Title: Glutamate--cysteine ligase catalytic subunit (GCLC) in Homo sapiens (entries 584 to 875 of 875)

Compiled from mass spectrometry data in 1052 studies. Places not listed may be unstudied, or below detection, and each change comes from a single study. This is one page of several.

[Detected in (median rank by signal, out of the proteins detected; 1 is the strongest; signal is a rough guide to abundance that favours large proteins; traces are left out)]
- astrocytes (Homo sapiens with Severe acute respiratory syndrome coronavirus 2) | #3200 of 5600 (1 study)
- T2 cells | #2900 of 4700 (1 study)
- meibomian gland carcinoma cells | #2600 of 3800 (1 study)
- WaGa cells (Homo sapiens with Merkel cell polyomavirus) | #2700 of 4000 (1 study)
- HEK293A cells | #2800 of 4400 (1 study)
- THP-1 cells | #3300 of 5900 (11 studies, middle half 2400 to 3700)
- SCaBER cells | #3200 of 5400 (1 study)
- MelJuSo cells | #3500 of 6700 (1 study)
- LX-2 cells | #3700 of 7300 (2 studies, 3300 to 4100)
- mammary xenograft tumor (Homo sapiens with Mus musculus) | #3900 of 8100 (1 study)
- stem cell-derived cardiomyocyte aggregates | #2700 of 4000 (1 study)
- fibroblasts | #3400 of 6000 (2 studies, 2600 to 4100)
- cardiac organoids | #3500 of 6600 (1 study)
- peripheral blood leukemia cells | #3300 of 5600 (3 studies, 2700 to 3500)
- HCT-15 cells | #3400 of 5900 (2 studies, 3300 to 3400)
- A2780 cells | #3800 of 7300 (3 studies, 2700 to 4200)
- KURAMOCHI cells | #3200 of 5100 (1 study)
- LNCaP cells | #3500 of 6300 (5 studies, 2700 to 3900)
- astrocytes | #3100 of 4800 (2 studies, 2400 to 3800)
- Burkitt lymphoma tumor | #3100 of 4900 (1 study)
- astrocytes (Homo sapiens with Human immunodeficiency virus 1 with Severe acute respiratory syndrome coronavirus 2) | #3400 of 5600 (1 study)
- CD8+ CAR-T cells | #3600 of 6400 (1 study)
- K562 cells | #3800 of 7000 (15 studies, middle half 2900 to 4200)
- MFM223 and MDA-MB-231 cells | #3900 of 6900 (1 study)
- iPSC-derived cardiac cells | #3800 of 6800 (1 study)
- SUM159PT cells | #3500 of 5600 (5 studies, 2400 to 3600)
- cultured adipocytes | #3600 of 6000 (1 study)
- HMC3 cells | #4300 of 8200 (1 study)
- HFFF2 cells (Homo sapiens with Human betaherpesvirus 5) | #3900 of 6800 (1 study)
- valve interstitial cells | #4100 of 7600 (1 study)
- THP-1 cells (Homo sapiens with Semliki Forest virus) | #3300 of 4900 (1 study)
- UM-UC-3 cells | #3400 of 5200 (1 study)
- pancreatic cancer cells | #4000 of 7000 (2 studies, 3700 to 4400)
- Flp-In T-REx 293 cells | #4400 of 8300 (1 study)
- Ewing sarcoma cells | #4100 of 7300 (1 study)
- Merkel cell carcinoma xenograft tumor (Homo sapiens with Mus musculus) | #5000 of 11000 (1 study)
- K029A cells | #3900 of 6600 (1 study)
- fibroblasts (Homo sapiens with Murine respirovirus) | #4200 of 7300 (1 study)
- CD4+ CAR-T cells | #3500 of 5100 (1 study)
- HUVEC-CS cells | #3800 of 5900 (1 study)
- HEK293T cells (Homo sapiens with Severe acute respiratory syndrome coronavirus 2) | #3600 of 5200 (1 study)
- BE(2)-C cells | #4300 of 7400 (1 study)
- liver sinusoidal endothelial cells | #4100 of 6800 (1 study)
- brain organoids (Homo sapiens with Oropouche virus) | #3600 of 5200 (1 study)
- double-positive cells | #3800 of 5800 (1 study)
- iPSC-derived endothelial cells | #4100 of 6700 (1 study)
- hepatic stellate cells | #4100 of 6400 (1 study)
- low-grade serous ovarian carcinoma cell lines | #3800 of 5500 (1 study)
- OCI-AML3 cells | #4000 of 6000 (1 study)
- neurons | #3900 of 5800 (1 study)
- iPSC-derived midbrain progenitor cells | #4200 of 6700 (1 study)
- DKFZ-BT66 cells | #3900 of 5700 (1 study)
- cholangiocytes | #4500 of 7500 (1 study)
- MV4-11 cells | #4600 of 7400 (3 studies, 3000 to 4900)
- HFFF2 cells | #4400 of 6700 (1 study)
- RCC4 cells | #4400 of 6300 (1 study)
- SEM cells | #5100 of 8100 (1 study)
- KYSE-270 cells | #5100 of 8300 (1 study)

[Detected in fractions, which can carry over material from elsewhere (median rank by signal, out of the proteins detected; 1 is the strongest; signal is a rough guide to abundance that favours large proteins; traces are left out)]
- blood, depleted of abundant proteins | #81 of 710 (1 study)
- MHCC97L cells, culture medium | #190 of 1100 (1 study)
- bronchoalveolar lavage fluid, depleted of abundant proteins | #250 of 1700 (1 study)
- SUIT-2 cells, culture medium | #300 of 1900 (1 study)
- hippocampus, lysis buffer extract | #460 of 4300 (1 study)
- seminal plasma, extracellular vesicles | #350 of 2200 (1 study)
- blood serum, depleted of abundant proteins | #260 of 1200 (1 study)
- H2228 cells, culture medium | #280 of 1300 (1 study)
- MHCC97L cells, extracellular vesicles | #290 of 1500 (1 study)
- HNSCC cell lines, culture medium | #440 of 3000 (1 study)
- red blood cells, membranes | #270 of 1100 (1 study)
- MHCCLM3 cells, extracellular vesicles | #350 of 1500 (1 study)
- MDA-MB-468 cells, culture medium | #460 of 2400 (1 study)
- nasal epithelial cells, mucus | #630 of 4000 (1 study)
- spinal cord, synaptoneurosomes | #750 of 5500 (1 study)
- pancreatic cancer cells, culture medium | #390 of 1300 (1 study)
- LoVo cells, culture medium | #500 of 2100 (1 study)
- LS1034 cells, culture medium | #870 of 5700 (1 study)
- SW480 cells, culture medium | #860 of 5100 (1 study)
- Huh7 cells, cytoplasm | #960 of 5700 (1 study)
- bronchial epithelial cells, mucus | #800 of 4000 (1 study)
- pancreatic ductal adenocarcinoma cells, secretome | #710 of 3100 (1 study)
- retina, lysis buffer extract | #860 of 4400 (1 study)
- cerebral cortex, synaptoneurosomes | #990 of 5400 (1 study)
- HEK293 cells, cytosol | #880 of 3500 (1 study)
- white matter, extracellular vesicles | #900 of 3500 (1 study)
- angular gyrus, sarkosyl-insoluble fraction | #1400 of 7500 (1 study)
- lung cancer cell lines, culture medium | #1100 of 4100 (1 study)
- colorectal cancer cell lines, culture medium | #1100 of 4100 (1 study)
- brain white matter, myelin | #1300 of 4600 (1 study)
- angular gyrus, Sarkosyl-soluble fraction | #1200 of 4000 (1 study)

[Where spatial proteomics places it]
- cytosol | U2OS cells, NCI-H1975 cells, NCI-H727 cells, Flp-In 293 cells, SGBS preadipocytes, iNeurons, iPSC-CMs, CFBE41o- cells, A549 cells

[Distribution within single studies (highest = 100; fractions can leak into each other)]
- HCC1954 cells 100, HCC70 cells 65, LCC2 cells 52, HCC1937 cells 48, down to BT-549 cells 31
- MDA-MB-468 cells 100, HCC1599 cells 73, MDA-MB-231 cells 72, HCC2157 cells 58, down to SUM185PE cells 38
- hepatocytes 100, Kupffer cells 13, liver sinusoidal endothelial cells 4, hepatic stellate cells 3
- induced pluripotent stem cells 100, embryoid bodies 73, foreskin fibroblasts 54
- HT-29 cells 100, RKO cells 46, induced pluripotent stem cells 45
- Caki-2 cells 100, A-498 cells 51, Caki-1 cells 10, ACHN cells 9
- SET-2 cells 100, KG-1 cells 63, SKM-1 cells 60, OCI-AML2 cells 59, down to MV4-11 cells 9
- SK-MEL-1 cells 100, A375 cells 95, SH-4 cells 92, G-361 cells 50, down to RPMI-7951 cells 26
- TALL-104 cells 100, BE-13 cells 97, PEER cells 90, MOLT-4 cells 77, down to ALL-SIL cells 26
- TT cells 100, SU.86.86 cells 29, COR-L24 cells 29, KYSE-270 cells 11
- NUGC cells 100, MKN cells 49
- CAL-33 cells 100, Jurkat cells 48, HEK293T cells 24, SK-N-AS cells 21
- white adipose tissue 100, adipocytes 83, stromal vascular fraction 37
- HCT116 cells 100, U2OS cells 76, HEK293T cells 48, RPE1 cells 27
- HuH-1 cells 100, PLC/PRF/5 cells 31, HepG2 cells 29, HuH-6 cells 19, down to HLF cells 3
- A431 cells 100, MCF7 cells 61, Jurkat cells 61, NCI-H2030 cells 46, down to SK-MEL-147 cells 21
- AsPC-1 cells 100, HPAC cells 92, SW1990 cells 48, Panc 10.05 cells 45, down to MIA PaCa-2 cells 22
- HepG2 cells 100, A549 cells 63, MCF7 cells 43, Jurkat cells 35, down to K562 cells 7
- HuH-1 cells 100, PLC/PRF/5 cells 31, HepG2 cells 29, Huh-6 cells 19, down to HLF cells 3
- CaOV3 cells 100, SK-OV-3 cells 24, NIH:OVCAR-3 cells 19, ES-2 cells 18, down to KURAMOCHI cells 10
- fractions of neural stem cells: cytosol 100, whole 81, nucleus 14
- MOLM-16 cells 100, NOMO-1 cells 48, K562 cells 44
- fractions of MDA-MB-231 cells: large extracellular vesicles 100, motile vesicles 57, small extracellular vesicles 53, blebbisomes 49

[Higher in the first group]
- dBET6-resistant vs parental, in human A1847 ovarian cancer cells: 2.1× (n=4)
- thalidomide-degrader-resistant vs parental, in human A1847 ovarian cancer cells: 1.6× (n=4)
- riboflavin-deficient vs 1 µM riboflavin medium, 96 h, in human A375 melanoma cells: 1.7× (n=5)
- riboflavin-deficient vs 1 µM riboflavin medium, 144 h, in human A375 melanoma cells: 1.8× (n=5)
- RTCB knockout vs non-targeting control, both pre-treated with interferon alpha, in human A549 lung adenocarcinoma cells pre-treated with interferon alpha: 1.6× (n=4)
- osteogenic induction for 14 days vs growth medium (day 0), mock control cells, in human ASC/TERT1 adipose-derived mesenchymal stem cells carrying an empty vector: 2.3× (n=3)
- osteogenic induction for 14 days vs growth medium (day 0), control shRNA cells, in human ASC/TERT1 adipose-derived mesenchymal stem cells carrying a control shRNA vector: 2.6× (n=3)
- SARS-CoV-2 infection vs mock, in primary human brain astrocytes cultured from healthy cortical tissue: 1.7× (n=3)
- HIV-1 and SARS-CoV-2 co-infection vs mock, in primary human brain astrocytes cultured from healthy cortical tissue: 1.5× (n=3)
- urban particulate matter (125 µg/mL, 24 h) vs unexposed, in cytoplasmic fraction of human BEAS-2B bronchial epithelial cells: 3.1× (n=3)
- 7 days storage vs immediate processing, citrate tube, in large extracellular vesicles isolated from blood plasma of healthy adults: 38× (n=3)
- SARS-CoV-2 infection (24 h) vs mock, in human Calu-3 cells: 1.8× (n=3)
- hESC-macrophage engraftment vs no macrophages, day 3, in engineered cardiac microtissues from human embryonic stem cell-derived cardiomyocytes and fibroblasts: 2.1× (n=7)
- tazemetostat vs DMSO, wild-type HIV-1 infection, in human CD4+ T cells infected in vitro with wild-type HIV-1: 1.7× (n=6)
- 0.1% blood spike-in vs no blood, in cerebrospinal fluid from human donors: 52× (n=4)
- 1% blood spike-in vs no blood, in cerebrospinal fluid from human donors: 300× (n=4)
- subarachnoid hemorrhage vs control, in cerebrospinal fluid from human patients: 1.9× (n=4)
- PCM554 vs control, in human colon cancer epithelial cells in culture: 3× (n=3)
- 1% O2 vs 20% O2 for 7 days, in primary human coronary artery endothelial cells cultured for 7 days: 1.5× (n=5)
- covalent PIN1 inhibitor CL41 vs DMSO, in cultured human cells: 2.3× (n=2)
- covalent PIN1 inhibitor CL71 vs DMSO, in cultured human cells: 2.2× (n=2)
- covalent PIN1 inhibitor CL74 vs DMSO, in cultured human cells: 2.5× (n=2)
- rosiglitazone vs solvent control, in adipocytes differentiated in culture from stromal vascular fraction cells of human subcutaneous adipose tissue: 1.9× (n=7)
- polychromatophilic stage vs late basophilic stage, in FACS-sorted erythroid cells from in vitro differentiation of human CD34+ hematopoietic stem and progenitor cells: 1.9× (n=4)
- orthochromatic stage vs polychromatophilic stage, in FACS-sorted erythroid cells from in vitro differentiation of human CD34+ hematopoietic stem and progenitor cells: 1.9× (n=4)
- 5 µM FRB44 vs untreated, in patient-derived GNS166 glioma stem cells cultured as adherent neural stem cell cultures: 2.5× (n=4)
- 5 µM FRB56 vs untreated, in patient-derived GNS166 glioma stem cells cultured as adherent neural stem cell cultures: 2.6× (n=4)
- Melissa officinalis extract (375 µg/ml, 48 h) vs vehicle control, in human HCT116 colorectal carcinoma cells: 1.5× (n=3)
- auranofin vs untreated control, in human HCT116 colorectal carcinoma cells: 3.6× (n=3)
- cysteine-free medium vs complete medium (24 h), in human HEK293T cells: 1.7× (n=4)
- 10-fold excess cysteine vs complete medium (24 h), in human HEK293T cells: 1.7× (n=4)
- MG132 vs DMSO in cysteine-free medium, in human HEK293T cells: 2.2× (n=4)
- MLN4924 vs DMSO in cysteine-free medium, in human HEK293T cells: 2.1× (n=4)
- day 11 vs day 7 of culture, in human hematopoietic stem cells cultured ex vivo: 4.2× (n=4)
- day 12 of hepatogenic differentiation vs day 0 undifferentiated, in human induced pluripotent stem cells undergoing hepatogenic differentiation: 1.6× (n=4)
- day 12 of HC3X differentiation vs day 0 undifferentiated, in human induced pluripotent stem cells undergoing hepatogenic differentiation: 2× (n=4)
- day 20 of HC3X differentiation vs day 0 undifferentiated, in human induced pluripotent stem cells undergoing hepatogenic differentiation: 1.7× (n=4)
- elesclomol with CuCl2 vs vehicle (DMSO), in human HT-1080 fibrosarcoma cells: 1.5× (n=3)
- RSL3 vs vehicle (DMSO), in human HT-1080 fibrosarcoma cells: 1.8× (n=3)
- PSTK knockout vs wild type, in human HT-1080 cells: 2.4× (n=5)
- PHD2 and GSTP1 double knockout vs control, in human HT29 colorectal cancer cells: 2.1× (n=3)
- 25 µM mitragynine (24 h) vs DMSO vehicle, in human HT-29 colorectal adenocarcinoma cells: 2× (n=5)
- 50 µM mitragynine (24 h) vs DMSO vehicle, in human HT-29 colorectal adenocarcinoma cells: 1.5× (n=5)
- ionizing radiation-induced senescence vs proliferating cells, in human hTERT RPE-1 retinal pigment epithelial cells: 1.9× (n=4)
- 10 µM DUBTAC A1 (48 h) vs DMSO, in human Huh7 cells: 1.5× (n=3)
- dengue virus 2 infection vs mock, in empty-vector control cells, in human Huh7.5 hepatoma cells transduced with lentivirus: 2.2× (n=5)
- day 7 vs day 0 of differentiation, in human imBMEP-A immortalized bone marrow erythroid progenitor cells: 2× (n=8)
- replicative senescent vs proliferative, both ATP-supplemented, in NP-40-insoluble fraction of human IMR90 lung fibroblasts: 1.5× (n=4)
- Inflachromene (5 days) vs untreated, in proliferative early-passage human IMR90 lung fibroblasts: 3.2× (n=3)
- serum starvation (0.01% FBS, 1 day) vs complete medium, in proliferative early-passage human IMR90 lung fibroblasts: 2.7× (n=3)
- induced hepatocytes vs iPSCs, both control, in induced hepatocytes differentiated from human iPSCs in culture vs human induced pluripotent stem cells: 1.7× (n=5)
- iPSC 201B7 vs parental dermal fibroblasts, in human induced pluripotent stem cells 201B7 vs human dermal fibroblasts HDF1388 in culture: 2.7× (n=3)
- aneurysm tissue without thrombus vs control aorta, in infrarenal abdominal aorta tissue from human adults: 4.8× (n=5)
- apical-out suspension culture vs Matrigel culture, both in differentiation medium for 6 days, in human jejunal enteroids derived from adult stem cells: 4× (n=4)
- 50 µM forskolin (24 h) vs ethanol solvent control, in human KGN granulosa tumor cells: 1.5× (n=3)
- differentiation day 2 (48 h) vs proliferating myoblasts (day -1), in immortalized human KM155C25 skeletal muscle satellite cells: 1.3× (n=3)
- differentiation day 3 (72 h) vs proliferating myoblasts (day -1), in immortalized human KM155C25 skeletal muscle satellite cells: 1.4× (n=3)
- differentiation day 4 (96 h) vs proliferating myoblasts (day -1), in immortalized human KM155C25 skeletal muscle satellite cells: 1.4× (n=3)
- hepatocellular carcinoma vs intrahepatic cholangiocarcinoma on normal liver, in fresh-frozen tumour tissue from patients with liver or bile duct cancers: 17× (n=6)
- M1 macrophages vs monocytes, in monocyte-derived myeloid cells from healthy human blood donors vs monocytes from healthy human blood donors: 12× (n=3)
- M2 macrophages vs monocytes, in monocyte-derived myeloid cells from healthy human blood donors vs monocytes from healthy human blood donors: 12× (n=3)
- Mn2L2 vs untreated, in human MCF10A breast epithelial cells: 2.1× (n=3)
- Mn2L2Pt adduct vs untreated, in human MCF10A breast epithelial cells: 2.3× (n=3)
- Mn2L2 plus PtDAPCl2 mixture vs untreated, in human MCF10A breast epithelial cells: 2.5× (n=3)
- TR-57 (150 nM, 48 h) vs DMSO vehicle, in human MDA-MB-231 triple-negative breast cancer cells: 2.1× (n=11)
- radioresistant vs parental (radiosensitive), in human MDA-MB-231 triple-negative breast cancer cells: 2.5× (n=3)
- 100 nM crenolanib vs DMSO control, in extracellular vesicles secreted by human MOLM-14 acute myeloid leukemia cells: 1.4× (n=3)
- 10 nM crenolanib plus 50 nM HPI-1 vs DMSO control, in extracellular vesicles secreted by human MOLM-14 acute myeloid leukemia cells: 1.4× (n=3)
- CAF-induced MDSC vs immature dendritic cells, in monocyte-derived myeloid cells from healthy human blood donors: 5.3× (n=3)
- day 10 vs day 1 of differentiation, without IGF1, in primary human myotubes differentiated in culture from skeletal muscle myoblasts in serum-free medium: 1.6× (n=4)
- day 10 vs day 1 of differentiation, with IGF1, in primary human myotubes differentiated in culture from skeletal muscle myoblasts in serum-free medium: 2.3× (n=4)
- JWJ-01-306 (5 days) vs DMSO, in human pancreatic ductal adenocarcinoma cells: 1.6× (n=3)
- day 59 duct-like organoids vs day 13 pancreatic progenitors, in pancreatic cells differentiated in vitro from human embryonic stem cell line HUES8: 1.8× (n=3)
- compound T (48 h) vs DMSO, in human PC3 cells: 1.7× (n=3)
- fragile X syndrome vs control, in neurons differentiated from human pluripotent stem cells: 1.9× (n=4)
- day 8 vs day 0 of neuronal induction, 2D culture, in human ReNcell neural stem cells differentiated into neurons: 1.6× (n=2)
- day 18 vs day 0 of neuronal induction, 2D culture, in human ReNcell neural stem cells differentiated into neurons: 1.6× (n=2)
- palbociclib 6 days vs 2 days, in human RPE1 cells arrested in G1 with palbociclib: 1.3× (n=3)
- differentiation for 10 days vs undifferentiated, wild type, in human SH-SY5Y neuroblastoma cells: 1.7× (n=3)
- 2 days after wounding vs 1 day after wounding, in full-thickness skin biopsies from leg wounds of healthy older adults: 1.4× (n=14)
- 7 days after wounding vs 1 day after wounding, in full-thickness skin biopsies from leg wounds of healthy older adults: 1.4× (n=14)
- periprosthetic joint infection vs non-infectious arthroplasty failure, in sonicate fluid from arthroplasty components removed at revision surgery from people: 1.6× (n=24)
- hypoxia vs normoxia, both at pH 6.4, in human SW1222 colorectal cancer cells: 1.5× (n=3)
- acidic pH 6.4 vs pH 7.4, both in hypoxia, in human SW1222 colorectal cancer cells: 1.6× (n=3)
- SW620 vs SW480 cells, in human SW620 colorectal adenocarcinoma cells vs human SW480 colorectal adenocarcinoma cells: 1.6× (n=3)
- PMA-differentiated M0 macrophages vs undifferentiated THP-1 monocytes, in PMA-differentiated human THP-1 macrophages vs human THP-1 cells: 3.6× (n=3)
- Bardoxolone vs DMSO, in human U2OS cells: 1.8× (n=4)
- reconditioning with whole blood vs decellularized, in tissue-engineered human veins: 3.9× (n=15)
- 100 mM ethanol for 48 h vs untreated, in human VL-17A cells (HepG2 derivative overexpressing alcohol dehydrogenase and CYP2E1): 1.9× (n=5)

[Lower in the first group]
- 22Rv1 prostate cancer cells vs benign RWPE-1 cells, both in MEM, in human 22Rv1 prostate cancer cells vs human RWPE-1 benign prostate epithelial cells: 7.1× (n=3)
- CR-1-31-B (10 nM, 36 h) vs DMSO, in human A375 melanoma cells: 1.6× (n=4)
- actinomycin D + nutlin-3a vs untreated, in human A549 lung carcinoma cells (lysate): 1.8× (n=3)
- TGF-β1 (2 ng/ml, days 7-13) vs untreated, both at day 13, in primary human alveolar type 2 epithelial cells cultured in decellularized human lung slices (newly synthesized proteins): 6.6× (n=4)
- EBV infection (2 days) vs uninfected, in primary B cells isolated from human peripheral blood and cultured: 1.4× (n=3)
- EBV infection (4 days) vs uninfected, in primary B cells isolated from human peripheral blood and cultured: 1.5× (n=3)
- EBV infection (7 days) vs uninfected, in primary B cells isolated from human peripheral blood and cultured: 1.6× (n=3)
- EBV infection (14 days) vs uninfected, in primary B cells isolated from human peripheral blood and cultured: 1.5× (n=3)
- EBV infection (28 days) vs uninfected, in primary B cells isolated from human peripheral blood and cultured: 1.6× (n=3)
- BT-549 triple-negative breast cancer cells vs non-tumorigenic MCF-10A cells, in human BT-549 breast cancer cells vs human MCF-10A breast epithelial cells: 11× (n=9)
- 48 h after BCR stimulation vs before stimulation, in primary chronic lymphocytic leukemia B cells from peripheral blood of patients, cultured ex vivo: 1.6× (n=6)
- 96 h after BCR stimulation vs before stimulation, in primary chronic lymphocytic leukemia B cells from peripheral blood of patients, cultured ex vivo: 2.1× (n=6)
- primary colorectal carcinoma vs normal adjacent mucosa, in colon tissue of patients with metastatic colorectal cancer: 2.3× (n=4)
- cortical organoids (BrainPhys medium) vs undifferentiated iPSCs, in 10-week cortical organoids differentiated from human induced pluripotent stem cells vs human induced pluripotent stem cells (UCLiOO017-A-1 line): 1.7× (n=3)
- embryoid bodies vs iPSCs, in embryoid bodies differentiated from human hi12 iPSCs vs human hi12 induced pluripotent stem cells: 1.4× (n=3)
- invasive carcinoma vs FOXJ1-negative epithelium, in laser-microdissected epithelial cells from human fallopian tube lesions and high-grade serous carcinoma: 3.9× (n=6)
- Alzheimer's disease (Braak 4-6) vs non-demented controls (Braak 0-3), in frontal cortex tissue homogenates from human donors: 1.5× (n=30)
- cerebral amyloid angiopathy vs non-demented controls (Braak 0-3), in frontal cortex tissue homogenates from human donors: 1.9× (n=5)
- TGFB1 (10 ng/mL, 48 h) vs untreated, in human HCCLM3 hepatocellular carcinoma cells: 1.6× (n=3)
- serum-free substitute vs fetal bovine serum at seeding, 1 week culture, in 3D spheroids of primary human hepatocytes: 1.7× (n=4)
- serum-free substitute vs fetal bovine serum at seeding, 3 weeks culture, in 3D spheroids of primary human hepatocytes: 1.5× (n=4)
- PHLDA1 silencing vs control shRNA, in human IMR-32 neuroblastoma cells stably transduced with shRNA lentivirus: 1.6× (n=5)
- day 4 vs day 0 of neuronal differentiation, in H9 human embryonic stem cells differentiating into induced neurons by NGN2 induction: 1.4× (n=2)
- day 6 vs day 0 of neuronal differentiation, in H9 human embryonic stem cells differentiating into induced neurons by NGN2 induction: 1.5× (n=2)
- day 8 vs day 0 of neuronal differentiation, in H9 human embryonic stem cells differentiating into induced neurons by NGN2 induction: 1.4× (n=2)
- day 10 vs day 0 of neuronal differentiation, in H9 human embryonic stem cells differentiating into induced neurons by NGN2 induction: 1.4× (n=2)
- day 12 vs day 0 of neuronal differentiation, in H9 human embryonic stem cells differentiating into induced neurons by NGN2 induction: 1.4× (n=2)
- 9 days of differentiation vs undifferentiated iPSCs, in human iPSC-derived NGN2-induced glial-free excitatory neurons (igNeurons) differentiated from iPSCs: 2.1× (n=3)
- day 40 neurons vs undifferentiated iPSCs, in human iPSC-derived NGN2-induced glial-free excitatory neurons (igNeurons) differentiated from iPSCs: 2.7× (n=3)
- day 14 of neuronal induction vs undifferentiated iPSCs, in human iPSC-derived cells carrying doxycycline-inducible NGN2, cultured feeder-free: 1.9× (n=3)
- IL-4 (48 h) vs untreated, in macrophages differentiated from human induced pluripotent stem cells: 1.6× (n=3)
- day 3 of neuronal differentiation vs undifferentiated iPSCs, in human KOLF2.1J iPSCs differentiated into neurons in culture: 2.1× (n=5)
- day 7 of neuronal differentiation vs undifferentiated iPSCs, in human KOLF2.1J iPSCs differentiated into neurons in culture: 2.7× (n=5)
- day 3 vs day 0 of doxycycline-induced NGN3 differentiation, in human NGN3-inducible iPSC-derived neurons (NGN3m line) differentiated in culture: 2.1× (n=3)
- day 5 vs day 0 of doxycycline-induced NGN3 differentiation, in human NGN3-inducible iPSC-derived neurons (NGN3m line) differentiated in culture: 2.9× (n=3)
- day 7 of differentiation vs day 0 iPSCs, in human Ff-I01 iPSCs differentiated into hepatocyte-like cells in 2D culture: 1.7× (n=3)
- day 9 of differentiation vs day 0 iPSCs, in human Ff-I01 iPSCs differentiated into hepatocyte-like cells in 2D culture: 1.7× (n=3)
- day 11 of differentiation vs day 0 iPSCs, in human Ff-I01 iPSCs differentiated into hepatocyte-like cells in 2D culture: 1.5× (n=3)
- day 17 of differentiation vs day 0 iPSCs, in human Ff-I01 iPSCs differentiated into hepatocyte-like cells in 2D culture: 1.9× (n=2)
- hepatocellular carcinoma tumor vs adjacent non-tumor tissue, in liver tissue from patients with hepatocellular carcinoma: 1.8× (n=124)
- hepatocellular carcinoma tumor vs matched adjacent non-tumor tissue, in liver tissue of hepatocellular carcinoma patients: 1.5× (n=8)
- lymphocyte-rich hepatocellular carcinoma vs adjacent normal tissue, in formalin-fixed paraffin-embedded liver tissue from patients with hepatocellular carcinoma: 1.5× (n=13)
- hepatocellular carcinoma tumor vs adjacent non-tumorous liver, in immune cell-depleted cell pellets (tumor, hepatocyte and stromal cells) from liver tissue of patients with hepatocellular carcinoma: 1.5× (n=29)
- severe alcohol-related hepatitis vs healthy liver, in RIPA-soluble protein fraction of human liver tissue: 3.9× (n=11)
- alcohol-related cirrhosis vs healthy liver, in RIPA-soluble protein fraction of human liver tissue: 1.6× (n=11)
- severe alcohol-related hepatitis vs alcohol-related cirrhosis, in RIPA-soluble protein fraction of human liver tissue: 2.3× (n=12)
- LNCaP prostate cancer cells vs benign RWPE-1 cells, both in MEM, in human LNCaP prostate cancer cells vs human RWPE-1 benign prostate epithelial cells: 29× (n=3)
- TGF-β1 (10 days) vs untreated, in human MCF10A cells: 1.7× (n=2)
- MDA-MB-231 triple-negative breast cancer cells vs non-tumorigenic MCF-10A cells, in human MDA-MB-231 breast cancer cells vs human MCF-10A breast epithelial cells: 5.8× (n=9)
- acinar cell carcinoma vs normal, in formalin-fixed paraffin-embedded pancreas tissue from people: 2.5× (n=9)
- pancreatoblastoma vs normal, in formalin-fixed paraffin-embedded pancreas tissue from people: 2.1× (n=9)
- pancreatic ductal adenocarcinoma vs normal, in formalin-fixed paraffin-embedded pancreas tissue from people: 2.6× (n=9)
- 500 nM brequinar (7 days) vs DMSO, in human PaTu-8902 pancreatic cancer cells: 1.3× (n=3)
- PC3 prostate cancer cells vs benign RWPE-1 cells, both in MEM, in human PC3 prostate cancer cells vs human RWPE-1 benign prostate epithelial cells: 8.1× (n=3)
- 48 h after enzymatic dissociation vs undissociated monolayer, in human induced pluripotent stem cell-derived retinal pigment epithelium monolayers: 1.4× (n=3)
- differentiated vs undifferentiated, wild type, in human SH-SY5Y neuroblastoma cells: 1.6× (n=3)
- FB23-2 (8 µM, 24 h) vs DMSO, in patient-derived SU-DIPGXIII diffuse midline glioma cells: quantified only in DMSO control (n=3)
- TA shRNA knockdown vs wild type (10 days), in human WaGa Merkel cell carcinoma cells: 1.8× (n=3)

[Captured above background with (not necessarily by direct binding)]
- anti-SSBP1 antibody vs control IgG, in antibody-guided proximity-labeling pull-downs from human HEK293T cells: quantified only in SSBP1 antibody (n=3)
- WEL028 (1 µM, 48 h) probe pull-down vs DMSO vehicle, FES S700C knock-in, in WEL028 probe streptavidin pull-downs from human HL-60 cells differentiated towards macrophages with PMA (16 nM, 48 h): quantified only in S700C WEL028 (n=3)
- ERα BAR vs no-primary-antibody control, in BAR pull-downs from human MCF7 cells: 3.2× (n=3)
- TLR7 probe vs IgG control, in streptavidin pull-downs of cell-surface proximity-labelled human MEL562 melanoma cells: 28× (n=3)

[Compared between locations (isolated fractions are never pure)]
- primary adipocytes vs stromal vascular fraction, in Homo sapiens: 1.7× higher (n=7)
- nucleus vs cytosol, resting cells, in Homo sapiens CD4+ T cells: 5.9× lower (n=3)
- membrane/organelle fraction vs cytosol, resting cells, in Homo sapiens CD4+ T cells: 4.2× lower (n=3)
- isolated cerebral vessels vs bulk cortical tissue, in cortical brain tissue of healthy adult humans: 10× lower (n=4)
- exomeres vs extracellular vesicle pellet, 2D culture, in conditioned medium of human DiFi colorectal cancer cells: 19× higher (n=3)
- supermeres vs extracellular vesicle pellet, 2D culture, in conditioned medium of human DiFi colorectal cancer cells: 21× higher (n=3)
- exomeres vs extracellular vesicle pellet, 3D culture, in conditioned medium of human DiFi colorectal cancer cells: 5× higher (n=3)
- supermeres vs extracellular vesicle pellet, 3D culture, in conditioned medium of human DiFi colorectal cancer cells: 3.4× higher (n=3)
- fibroblasts vs iPSCs, in Homo sapiens: 1.8× lower (n=3)
- foreskin fibroblasts vs H9 embryonic stem cells, in Homo sapiens: 1.7× lower (n=3)
- foreskin fibroblasts vs HS980 embryonic stem cells, in Homo sapiens: 1.4× lower (n=3)
- HCT116 vs HCT15 cells, both with BSA vehicle, in Homo sapiens: 2.9× higher (n=6)
- nuclear fraction vs cytoplasmic fraction, in Homo sapiens HEK293F cells: quantified only in cytoplasm input (n=4)
- hepatic stellate cells vs hepatocytes, in Homo sapiens: 33× lower (n=3)
- HepG2 cells vs PH5CH hepatocytes, in Homo sapiens: 5× higher (n=3)
- HLE cells vs PH5CH hepatocytes, in Homo sapiens: 1.5× lower (n=3)
- HT-29 cells vs iPSCs, in Homo sapiens: 2.2× higher (n=3)
- neurites vs somata, wild-type ZNF804A, in Homo sapiens iPSC-derived cortical neurons: 2× higher (n=5)
- KURAMOCHI vs NIHOVCAR3 cells, in Homo sapiens: 1.9× lower (n=6)
- KURAMOCHI vs CAOV3 cells, in Homo sapiens: 10× lower (n=6)
- liver sinusoidal endothelial cells vs hepatocytes, in Homo sapiens: 24× lower (n=3)
- nucleus vs whole cell input, in human neural stem cells: 4.2× lower (n=4)
- nucleus vs cytosol, in human neural stem cells: 5.9× lower (n=4)
- red blood cells vs dermal interstitial fluid, in Homo sapiens: 4.9× higher (n=5)
- whole adipose tissue vs stromal vascular fraction, in Homo sapiens: 2.1× higher (n=7)
- white matter vs cortex in control brain, in laser-microdissected formalin-fixed post-mortem human brain tissue: 2.6× higher (n=3)

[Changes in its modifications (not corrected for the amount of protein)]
- S70 phosphorylation (P48506): rapamycin vs DMSO, both with anti-IgM, in human BL-2 Burkitt lymphoma cells: 2.5× higher (n=2)
- S70 phosphorylation (P48506): vvDD-IL2 vaccinia virus infection vs mock, in human PANC-1 pancreatic carcinoma cells: 1.8× lower (n=4)